Title: Drosophila melanogaster lectin-46Ca (Lectin-46Ca) [A1Z7Z6]

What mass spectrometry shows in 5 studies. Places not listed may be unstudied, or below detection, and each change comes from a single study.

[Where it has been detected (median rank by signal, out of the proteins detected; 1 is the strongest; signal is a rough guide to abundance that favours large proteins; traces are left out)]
- male accessory gland: #17 of 1500 (1 study)
- female reproductive tract: #80 of 1700 (1 study)
- whole body: #640 of 4300 (2 studies, 490 to 790)
- testis: #2800 of 5700 (1 study)

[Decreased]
- reproductive tract of adult mated female Drosophila melanogaster with ovaries removed; mating with iab-6cocu males vs mating with wild-type males: 3.1-fold (n=5)
- dissected guts of adult male Drosophila melanogaster; P. entomophila infection (6 h) vs uninfected: 5.5-fold (n=5)
- dissected guts of adult male Drosophila melanogaster; P. entomophila infection (16 h) vs uninfected: 3.9-fold (n=5)